## PC 21:0

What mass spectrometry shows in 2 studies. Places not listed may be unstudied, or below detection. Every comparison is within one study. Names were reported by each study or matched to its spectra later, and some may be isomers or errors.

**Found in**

- blood plasma (Homo sapiens) [1 study]
- blood (Homo sapiens) [1 study]
- blood plasma (Rattus norvegicus) [1 study]